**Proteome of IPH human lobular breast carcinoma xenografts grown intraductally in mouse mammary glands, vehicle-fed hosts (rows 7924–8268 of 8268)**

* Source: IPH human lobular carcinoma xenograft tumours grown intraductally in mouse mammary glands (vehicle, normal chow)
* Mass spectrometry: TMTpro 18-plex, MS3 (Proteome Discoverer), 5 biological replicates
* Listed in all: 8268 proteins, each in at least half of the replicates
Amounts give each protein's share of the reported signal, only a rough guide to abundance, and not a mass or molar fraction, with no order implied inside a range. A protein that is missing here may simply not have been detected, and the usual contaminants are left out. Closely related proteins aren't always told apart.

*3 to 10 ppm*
Apoptotic protease-activating factor 1 (APAF1) from Homo sapiens; Apolipoprotein L3 (APOL3) from Homo sapiens; Arf-GAP with Rho-GAP domain, ANK repeat and PH domain-containing protein 1 (ARAP1) from Homo sapiens; Rho GTPase-activating protein 17 (Arhgap17) from Mus musculus; Actin-related protein 2/3 complex subunit 5-like protein (Arpc5l) from Mus musculus; Beta-arrestin-1 (Arrb1) from Mus musculus; Sodium/potassium-transporting ATPase subunit alpha-2 (Atp1a2) from Mus musculus; Sodium/potassium-transporting ATPase subunit beta-2 (Atp1b2) from Mus musculus; Calcium-transporting ATPase type 2C member 1 (Atp2c1) from Mus musculus; BAG family molecular chaperone regulator 5 (Bag5) from Mus musculus; Uncharacterized protein C1orf21 (C1orf21) from Homo sapiens.
Uncharacterized protein C2orf72 (C2orf72) from Homo sapiens; Calmodulin-4 (Calm4) from Mus musculus; Caveolin-2 (Cav2) from Mus musculus; E3 ubiquitin-protein ligase Hakai (CBLL1) from Homo sapiens; CDP-diacylglycerol--inositol 3-phosphatidyltransferase (Cdipt) from Mus musculus; Cilia- and flagella-associated protein 54 (Cfap54) from Mus musculus; Protein canopy homolog 3 (Cnpy3) from Mus musculus; Collagen alpha-1(VI) chain (COL6A1) from Homo sapiens; Collectin-12 (COLEC12) from Homo sapiens; COMM domain-containing protein 3 (COMMD3) from Homo sapiens; Coatomer subunit beta (Copb1) from Mus musculus.
C-reactive protein (Crp) from Mus musculus; RNA polymerase II subunit A C-terminal domain phosphatase (Ctdp1) from Mus musculus; Copper homeostasis protein cutC homolog (CUTC) from Homo sapiens; Dopamine beta-hydroxylase (Dbh) from Mus musculus; DnaJ homolog subfamily A member 3, mitochondrial (Dnaja3) from Mus musculus; DnaJ homolog subfamily C member 21 (Dnajc21) from Mus musculus; Dedicator of cytokinesis protein 1 (Dock1) from Mus musculus; Diphthine methyltransferase (Dph7) from Mus musculus; Proteasome adapter and scaffold protein ECM29 (Ecpas) from Mus musculus; ETS domain-containing protein Elk-1 (ELK1) from Homo sapiens; Endoplasmic reticulum-Golgi intermediate compartment protein 3 (Ergic3) from Mus musculus.
ESF1 homolog (Esf1) from Mus musculus; Estrogen receptor (Esr1) from Mus musculus; Protein eva-1 homolog B (EVA1B) from Homo sapiens; Flap endonuclease 1 (Fen1) from Mus musculus; Eukaryotic peptide chain release factor GTP-binding subunit ERF3A (Gspt1) from Mus musculus; Glutathione S-transferase Mu 1 (GSTM1) from Homo sapiens; Hemoglobin subunit gamma-1 (HBG1) from Homo sapiens; 5'-deoxynucleotidase HDDC2 (Hddc2) from Mus musculus; Heme oxygenase 1 (Hmox1) from Mus musculus; Heterogeneous nuclear ribonucleoprotein H2 (Hnrnph2) from Mus musculus; Phosphatidylinositol 3,4,5-trisphosphate 5-phosphatase 2 (Inppl1) from Mus musculus.
Katanin p60 ATPase-containing subunit A-like 1 (KATNAL1) from Homo sapiens; Kinesin-1 heavy chain (Kif5b) from Mus musculus; ADP-ribose glycohydrolase MACROD1 (MACROD1) from Homo sapiens; Alpha-mannosidase 2C1 (Man2c1) from Mus musculus; MARVEL domain-containing protein 2 (MARVELD2) from Homo sapiens; Myocyte-specific enhancer factor 2D (MEF2D) from Homo sapiens; U3 small nucleolar ribonucleoprotein protein MPP10 (Mphosph10) from Mus musculus; Large ribosomal subunit protein uL4m (Mrpl4) from Mus musculus; Small ribosomal subunit protein uS9m (Mrps9) from Mus musculus; Myosin regulatory light chain 2, ventricular/cardiac muscle isoform (MYL2) from Homo sapiens; Myosin light chain kinase 3 (Mylk3) from Mus musculus.
Myozenin-3 (Myoz3) from Mus musculus; Protein arginine methyltransferase NDUFAF7, mitochondrial (Ndufaf7) from Mus musculus; NADH dehydrogenase [ubiquinone] 1 beta subcomplex subunit 3 (Ndufb3) from Mus musculus; Negative elongation factor A (Nelfa) from Mus musculus; NLR family member X1 (NLRX1) from Homo sapiens; Tudor-interacting repair regulator protein (NUDT16L1) from Homo sapiens; Diphosphoinositol polyphosphate phosphohydrolase 2 (NUDT4) from Homo sapiens; Nuclear pore complex protein Nup85 (NUP85) from Homo sapiens; Pantothenate kinase 3 (Pank3) from Mus musculus; Ethanolamine-phosphate cytidylyltransferase (Pcyt2) from Mus musculus; Programmed cell death protein 6 (Pdcd6) from Mus musculus.
Pyruvate dehydrogenase E1 component subunit alpha, somatic form, mitochondrial (Pdha1) from Mus musculus; Phosphatidylethanolamine-binding protein 4 (PEBP4) from Homo sapiens; Phosphorylated adapter RNA export protein (Phax) from Mus musculus; Cytosolic phospholipase A2 (Pla2g4a) from Mus musculus; Protein phosphatase 1 regulatory subunit 12C (PPP1R12C) from Homo sapiens; Protein phosphatase 3 catalytic subunit alpha (Ppp3ca) from Mus musculus; Protein arginine N-methyltransferase 5 (Prmt5) from Mus musculus; Protein PRRC2A (Prrc2a) from Mus musculus; PH and SEC7 domain-containing protein 4 (PSD4) from Homo sapiens; 26S proteasome non-ATPase regulatory subunit 3 (Psmd3) from Mus musculus; Receptor-type tyrosine-protein phosphatase beta (Ptprb) from Mus musculus.
Receptor-type tyrosine-protein phosphatase F (Ptprf) from Mus musculus; Periodic tryptophan protein 1 homolog (Pwp1) from Mus musculus; Ras-related protein Rab-5A (Rab5a) from Mus musculus; Ras-related protein Rap-2a (Rap2a) from Mus musculus; Ras-related protein Rap-2c (RAP2C) from Homo sapiens; Retinol dehydrogenase 14 (Rdh14) from Mus musculus; Inactive rhomboid protein 1 (Rhbdf1) from Mus musculus; Scaffold attachment factor B2 (Safb2) from Mus musculus; Syndecan-4 (Sdc4) from Mus musculus; O-phosphoseryl-tRNA(Sec) selenium transferase (SEPSECS) from Homo sapiens; NAD-dependent protein deacylase sirtuin-6 (SIRT6) from Homo sapiens.
Homeobox protein SIX4 (SIX4) from Homo sapiens; Sodium/hydrogen exchanger 7 (SLC9A7) from Homo sapiens; SWI/SNF complex subunit SMARCC1 (Smarcc1) from Mus musculus; Single-strand selective monofunctional uracil DNA glycosylase (SMUG1) from Homo sapiens; Sortilin-related receptor (SORL1) from Homo sapiens; Sortilin (Sort1) from Mus musculus; Protein spinster homolog 1 (SPNS1) from Homo sapiens; Spectrin beta chain, non-erythrocytic 4 (SPTBN4) from Homo sapiens; SLIT-ROBO Rho GTPase-activating protein 2 (SRGAP2) from Homo sapiens; Soluble scavenger receptor cysteine-rich domain-containing protein SSC5D (SSC5D) from Homo sapiens; TBC1 domain family member 2A (Tbc1d2) from Mus musculus.
Trimethylguanosine synthase (TGS1) from Homo sapiens; Transportin-2 (Tnpo2) from Mus musculus; Trafficking protein particle complex subunit 6A (TRAPPC6A) from Homo sapiens; E3 ubiquitin-protein ligase TRIM47 (Trim47) from Mus musculus; Tetratricopeptide repeat protein 9A (TTC9) from Homo sapiens; Tubulin beta-2B chain (TUBB2B) from Homo sapiens; Protein unc-45 homolog A (Unc45a) from Mus musculus; Vacuolar ATPase assembly integral membrane protein Vma21 (Vma21) from Mus musculus; WW domain-binding protein 11 (Wbp11) from Mus musculus; WAS/WASL-interacting protein family member 2 (Wipf2) from Mus musculus; NEDD4-like E3 ubiquitin-protein ligase WWP2 (Wwp2) from Mus musculus.
Zinc finger protein-like 1 (ZFPL1) from Homo sapiens; Zinc finger protein 512 (Znf512) from Mus musculus; Zinc finger and SCAN domain-containing protein 31 (ZSCAN31) from Homo sapiens.

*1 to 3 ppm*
Aladin (Aaas) from Mus musculus; Arf-GAP with coiled-coil, ANK repeat and PH domain-containing protein 2 (Acap2) from Mus musculus; Disintegrin and metalloproteinase domain-containing protein 9 (ADAM9) from Homo sapiens; AFG1-like ATPase (Afg1l) from Mus musculus; 1-acyl-sn-glycerol-3-phosphate acyltransferase gamma (Agpat3) from Mus musculus; AH receptor-interacting protein (Aip) from Mus musculus; A-kinase anchor protein 13 (Akap13) from Mus musculus; Aldose reductase-related protein 2 (Akr1b8) from Mus musculus; Probable imidazolonepropionase (Amdhd1) from Mus musculus; AMP deaminase 3 (Ampd3) from Mus musculus; Ankyrin repeat and SAM domain-containing protein 1A (Anks1a) from Mus musculus; Actin-related protein 2/3 complex subunit 1A (Arpc1a) from Mus musculus; Cyclic AMP-dependent transcription factor ATF-1 (ATF1) from Homo sapiens; Cyclic AMP-dependent transcription factor ATF-7 (ATF7) from Homo sapiens; Sodium/potassium-transporting ATPase subunit alpha-2 (ATP1A2) from Homo sapiens; Plasma membrane calcium-transporting ATPase 2 (ATP2B2) from Homo sapiens; V-type proton ATPase 116 kDa subunit a 2 (ATP6V0A2) from Homo sapiens; Ataxin-2 (Atxn2) from Mus musculus; Methylglutaconyl-CoA hydratase, mitochondrial (Auh) from Mus musculus; BBSome complex member BBS2 (BBS2) from Homo sapiens; Dehydrogenase/reductase SDR family member 6 (Bdh2) from Mus musculus; Bromodomain-containing protein 4 (Brd4) from Mus musculus; Serine/threonine-protein kinase BRSK2 (BRSK2) from Homo sapiens; Chromobox protein homolog 5 (Cbx5) from Mus musculus; Coiled-coil domain-containing protein 169 (CCDC169) from Homo sapiens; CD99 antigen (CD99) from Homo sapiens; Cyclin-dependent kinase inhibitor 1C (CDKN1C) from Homo sapiens.
Cadherin EGF LAG seven-pass G-type receptor 2 (CELSR2) from Homo sapiens; Centrosomal protein of 170 kDa (Cep170) from Mus musculus; Cholesin (Chlsn) from Mus musculus; CDGSH iron-sulfur domain-containing protein 2 (Cisd2) from Mus musculus; Creatine kinase M-type (CKM) from Homo sapiens; CLIP-associating protein 2 (Clasp2) from Mus musculus; Metal transporter CNNM2 (Cnnm2) from Mus musculus; Cochlin (Coch) from Mus musculus; COMM domain-containing protein 7 (Commd7) from Mus musculus; Oxygen-dependent coproporphyrinogen-III oxidase, mitochondrial (Cpox) from Mus musculus; Adapter molecule crk (Crk) from Mus musculus; Casein kinase I isoform delta (CSNK1D) from Homo sapiens; Casein kinase I isoform gamma-3 (CSNK1G3) from Homo sapiens; Cystatin-S (CST4) from Homo sapiens; Cullin-2 (Cul2) from Mus musculus; ATP-dependent RNA helicase DDX19A (Ddx19a) from Mus musculus; DENN domain-containing protein 4C (Dennd4c) from Mus musculus; 2-oxoadipate dehydrogenase complex component E1 (Dhtkd1) from Mus musculus; Protein diaphanous homolog 2 (Diaph2) from Mus musculus; Dermokine (Dmkn) from Mus musculus; Zinc finger protein DPF3 (Dpf3) from Mus musculus; 2-(3-amino-3-carboxypropyl)histidine synthase subunit 1 (DPH1) from Homo sapiens; Dolichol-phosphate mannosyltransferase subunit 3 (Dpm3) from Mus musculus; Dystonin (Dst) from Mus musculus; D-aminoacyl-tRNA deacylase 2 (DTD2) from Homo sapiens; Cytoplasmic dynein 2 intermediate chain 1 (DYNC2I1) from Homo sapiens; Eukaryotic translation initiation factor 3 subunit C (Eif3c) from Mus musculus.
Eukaryotic translation initiation factor 3 subunit L (Eif3l) from Mus musculus; Eukaryotic translation initiation factor 4E type 2 (EIF4E2) from Homo sapiens; Eukaryotic translation initiation factor 4E-binding protein 2 (EIF4EBP2) from Homo sapiens; Eukaryotic translation initiation factor 4E-binding protein 2 (Eif4ebp2) from Mus musculus; Elongin-B (ELOB) from Homo sapiens; Epidermal growth factor receptor kinase substrate 8 (EPS8) from Homo sapiens; Exocyst complex component 4 (Exoc4) from Mus musculus; Fructose-1,6-bisphosphatase 1 (Fbp1) from Mus musculus; Peptidyl-prolyl cis-trans isomerase FKBP3 (Fkbp3) from Mus musculus; Peptidyl-prolyl cis-trans isomerase FKBP8 (Fkbp8) from Mus musculus; Fragile X messenger ribonucleoprotein 1 (Fmr1) from Mus musculus; Protein FRG1 (Frg1) from Mus musculus; H/ACA ribonucleoprotein complex subunit 1 (Gar1) from Mus musculus; Growth arrest-specific protein 1 (Gas1) from Mus musculus; Growth arrest-specific protein 6 (Gas6) from Mus musculus; GDNF family receptor alpha-1 (GFRA1) from Homo sapiens; Beta-galactosidase-1-like protein (Glb1l) from Mus musculus; Glia maturation factor gamma (Gmfg) from Mus musculus; Guanine nucleotide-binding protein-like 3 (Gnl3) from Mus musculus; RAB6-interacting golgin (GORAB) from Homo sapiens; GPALPP motifs-containing protein 1 (Gpalpp1) from Mus musculus; Translation factor Guf1, mitochondrial (Guf1) from Mus musculus; Glycogenin-1 (Gyg1) from Mus musculus; Hemoglobin subunit beta (HBB) from Homo sapiens; Host cell factor 1 (Hcfc1) from Mus musculus; Hepatoma-derived growth factor-related protein 3 (HDGFL3) from Homo sapiens; HEAT repeat-containing protein 5A (Heatr5a) from Mus musculus.
E3 ubiquitin-protein ligase HECTD1 (HECTD1) from Homo sapiens; Transcription factor HES-1 (Hes1) from Mus musculus; Adenosine 5'-monophosphoramidase HINT2 (Hint2) from Mus musculus; Hexokinase HKDC1 (HKDC1) from Homo sapiens; Signal peptide peptidase (Hm13) from Mus musculus; Heterogeneous nuclear ribonucleoprotein D0 (HNRNPD) from Homo sapiens; Heat shock 70 kDa protein 1-like (HSPA1L) from Homo sapiens; Immunoglobulin superfamily member 21 (IGSF21) from Homo sapiens; Inverted formin-2 (Inf2) from Mus musculus; Inter-alpha-trypsin inhibitor heavy chain H3 (ITIH3) from Homo sapiens; Junction-mediating and -regulatory protein (Jmy) from Mus musculus; Junctional sarcoplasmic reticulum protein 1 (Jsrp1) from Mus musculus; BTB/POZ domain-containing protein KCTD21 (Kctd21) from Mus musculus; Kelch-like protein 42 (KLHL42) from Homo sapiens; Histone-lysine N-methyltransferase 2C (KMT2C) from Homo sapiens; Histone-lysine N-methyltransferase 2D (KMT2D) from Homo sapiens; Serine beta-lactamase-like protein LACTB, mitochondrial (Lactb) from Mus musculus; Glutathione S-transferase LANCL1 (Lancl1) from Mus musculus; Leucine-rich repeat and calponin homology domain-containing protein 4 (Lrch4) from Mus musculus; Latent-transforming growth factor beta-binding protein 1 (Ltbp1) from Mus musculus; Leucine zipper putative tumor suppressor 2 (LZTS2) from Homo sapiens; Microtubule-associated protein 1A (MAP1A) from Homo sapiens; Microtubule-associated protein 2 (Map2) from Mus musculus; Mitogen-activated protein kinase 12 (Mapk12) from Mus musculus; Microtubule-associated protein tau (Mapt) from Mus musculus; Mapk-regulated corepressor-interacting protein 1 (Mcrip1) from Mus musculus; Mediator of RNA polymerase II transcription subunit 20 (MED20) from Homo sapiens.
RNA-binding E3 ubiquitin-protein ligase MEX3C (MEX3C) from Homo sapiens; Protein MON2 homolog (Mon2) from Mus musculus; MORF4 family associated protein 1 like 2 (MRFAP1L2) from Homo sapiens; Large ribosomal subunit protein uL18m (Mrpl18) from Mus musculus; Large ribosomal subunit protein mL43 (Mrpl43) from Mus musculus; Small ribosomal subunit protein uS7m (Mrps7) from Mus musculus; Metallothionein-2 (Mt2) from Mus musculus; Mitochondrial carrier homolog 1 (Mtch1) from Mus musculus; Major urinary protein 2 (Mup2) from Mus musculus; Myosin light chain 1/3, skeletal muscle isoform (MYL1) from Homo sapiens; Myosin regulatory light chain 11 (MYL11) from Homo sapiens; Unconventional myosin-XVIIIa (Myo18a) from Mus musculus; Condensin-2 complex subunit G2 (NCAPG2) from Homo sapiens; Protein NDRG2 (Ndrg2) from Mus musculus; NADH dehydrogenase [ubiquinone] iron-sulfur protein 8, mitochondrial (NDUFS8) from Homo sapiens; Nuclear factor NF-kappa-B p100 subunit (Nfkb2) from Mus musculus; Protein NipSnap homolog 2 (Nipsnap2) from Mus musculus; Nischarin (NISCH) from Homo sapiens; Deaminated glutathione amidase (Nit1) from Mus musculus; NLR family member X1 (Nlrx1) from Mus musculus; RNA cytosine C(5)-methyltransferase NSUN2 (Nsun2) from Mus musculus; NudC domain-containing protein 1 (Nudcd1) from Mus musculus; 2'-5'-oligoadenylate synthase 3 (OAS3) from Homo sapiens; Optic atrophy 3 protein homolog (Opa3) from Mus musculus; Serine/threonine-protein kinase OSR1 (Oxsr1) from Mus musculus; PALM2-AKAP2 fusion protein (PALM2AKAP2) from Homo sapiens; Poly(rC)-binding protein 4 (PCBP4) from Homo sapiens.
Protein RRP5 homolog (Pdcd11) from Mus musculus; Phosducin-like protein 3 (Pdcl3) from Mus musculus; Peroxisomal targeting signal 1 receptor (PEX5) from Homo sapiens; Phosphatidylinositol-binding clathrin assembly protein (PICALM) from Homo sapiens; RNA-binding protein PNO1 (Pno1) from Mus musculus; Liprin-beta-1 (Ppfibp1) from Mus musculus; Protein phosphatase 1 regulatory subunit 3A (Ppp1r3a) from Mus musculus; Protein phosphatase 3 catalytic subunit alpha (PPP3CA) from Homo sapiens; Serine/threonine-protein phosphatase 5 (Ppp5c) from Mus musculus; 5'-AMP-activated protein kinase catalytic subunit alpha-2 (PRKAA2) from Homo sapiens; Protein arginine N-methyltransferase 3 (Prmt3) from Mus musculus; Protein prune homolog 2 (Prune2) from Mus musculus; Receptor-type tyrosine-protein phosphatase delta (PTPRD) from Homo sapiens; Partner of Y14 and mago (Pym1) from Mus musculus; Ras-related protein Rab-3C (RAB3C) from Homo sapiens; Rab-like protein 3 (Rabl3) from Mus musculus; E3 SUMO-protein ligase RanBP2 (Ranbp2) from Mus musculus; RNA-binding protein 25 (Rbm25) from Mus musculus; RNA-binding protein 33 (Rbm33) from Mus musculus; RNA-binding protein 45 (Rbm45) from Mus musculus; Retinol-binding protein 1 (RBP1) from Homo sapiens; Rab-interacting lysosomal protein (Rilp) from Mus musculus; E3 ubiquitin-protein ligase RNF25 (Rnf25) from Mus musculus; RNA-binding protein Ro60 (RO60) from Mus musculus; Retinoic acid receptor RXR-alpha (Rxra) from Mus musculus; Protein SCAI (Scai) from Mus musculus; Scavenger receptor class A member 3 (Scara3) from Mus musculus.
Scinderin (Scin) from Mus musculus; Scinderin (SCIN) from Homo sapiens; Protein adenylyltransferase SelO, mitochondrial (SELENOO) from Homo sapiens; Shiftless antiviral inhibitor of ribosomal frameshifting protein homolog (Shfl) from Mus musculus; Glucose-6-phosphate exchanger SLC37A4 (SLC37A4) from Homo sapiens; Slit homolog 3 protein (SLIT3) from Homo sapiens; SWI/SNF-related matrix-associated actin-dependent regulator of chromatin subfamily A member 4 (Smarca4) from Mus musculus; Structural maintenance of chromosomes protein 4 (Smc4) from Mus musculus; Sorting nexin-18 (SNX18) from Homo sapiens; Stromal interaction molecule 2 (Stim2) from Mus musculus; Stomatin (Stom) from Mus musculus; Formylglycine-generating enzyme (SUMF1) from Homo sapiens; Transcription initiation factor TFIID subunit 5 (Taf5) from Mus musculus; Transcription initiation factor TFIID subunit 9B (TAF9B) from Homo sapiens; TBC1 domain family member 2B (Tbc1d2b) from Mus musculus; F-box-like/WD repeat-containing protein TBL1X (TBL1X) from Homo sapiens; Transcription elongation factor A protein 1 (Tcea1) from Mus musculus; T-complex protein 11-like protein 1 (TCP11L1) from Homo sapiens; Tesmin (TESMIN) from Homo sapiens; Thrombospondin-1 (THBS1) from Homo sapiens; Transmembrane and coiled-coil domain-containing protein 4 (TMCO4) from Homo sapiens; Transmembrane protein 33 (Tmem33) from Mus musculus; Trimethyllysine dioxygenase, mitochondrial (Tmlhe) from Mus musculus; Tubulin polymerization-promoting protein family member 3 (TPPP3) from Homo sapiens; Trafficking protein particle complex subunit 2-like protein (TRAPPC2L) from Homo sapiens; tRNA (guanine(26)-N(2))-dimethyltransferase (Trmt1) from Mus musculus; Tubby-related protein 3 (Tulp3) from Mus musculus.
tRNA wybutosine-synthesizing protein 5 (Tyw5) from Mus musculus; Splicing factor U2AF 35 kDa subunit (U2af1) from Mus musculus; Prefoldin subunit 3 (Vbp1) from Mus musculus; Non-selective voltage-gated ion channel VDAC3 (Vdac3) from Mus musculus; Villin-like protein (VILL) from Homo sapiens; Vimentin-type intermediate filament-associated coiled-coil protein (Vmac) from Mus musculus; Vacuolar protein sorting-associated protein 26A (Vps26a) from Mus musculus; WD repeat-containing protein 13 (Wdr13) from Mus musculus; Wolframin (Wfs1) from Mus musculus; Xaa-Pro aminopeptidase 3 (Xpnpep3) from Mus musculus; Zinc finger and BTB domain-containing protein 11 (ZBTB11) from Homo sapiens; Protein archease (ZBTB8OS) from Homo sapiens; AN1-type zinc finger protein 6 (Zfand6) from Mus musculus.

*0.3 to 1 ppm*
BRISC and BRCA1-A complex member 1 (Babam1) from Mus musculus; Carbonic anhydrase 3 (CA3) from Homo sapiens; Calcium/calmodulin-dependent protein kinase type II subunit beta (CAMK2B) from Homo sapiens; Soluble calcium-activated nucleotidase 1 (Cant1) from Mus musculus; Coiled-coil domain-containing protein 43 (Ccdc43) from Mus musculus; Calmin (Clmn) from Mus musculus; Collagen alpha-1(XVIII) chain (COL18A1) from Homo sapiens; DCN1-like protein 3 (DCUN1D3) from Homo sapiens; Ephrin type-A receptor 7 (EPHA7) from Homo sapiens; F-box only protein 4 (Fbxo4) from Mus musculus; Glucose-fructose oxidoreductase domain-containing protein 2 (Gfod2) from Mus musculus; Putative heat shock protein HSP 90-beta-3 (HSP90AB3P) from Homo sapiens; Heat shock 70 kDa protein 13 (HSPA13) from Homo sapiens; Kinesin-associated protein 3 (Kifap3) from Mus musculus; Maturin (Mturn) from Mus musculus; Peptide-N(4)-(N-acetyl-beta-glucosaminyl)asparagine amidase (Ngly1) from Mus musculus; Nucleoporin NUP35 (Nup35) from Mus musculus; 2-oxoglutarate dehydrogenase-like, mitochondrial (OGDHL) from Homo sapiens.
Pterin-4-alpha-carbinolamine dehydratase (Pcbd1) from Mus musculus; Procollagen C-endopeptidase enhancer 1 (PCOLCE) from Homo sapiens; PHD and RING finger domain-containing protein 1 (PHRF1) from Homo sapiens; Paraneoplastic antigen Ma1 (PNMA1) from Homo sapiens; 5'-AMP-activated protein kinase subunit gamma-2 (PRKAG2) from Homo sapiens; Polypyrimidine tract-binding protein 3 (Ptbp3) from Mus musculus; Scavenger receptor class F member 2 (Scarf2) from Mus musculus; SEC14-like protein 2 (SEC14L2) from Homo sapiens; Solute carrier family 12 member 5 (SLC12A5) from Homo sapiens; Putative protein FAM10A5 (ST13P5) from Homo sapiens; TBC1 domain family member 20 (Tbc1d20) from Mus musculus; Two pore channel protein 2 (TPCN2) from Homo sapiens.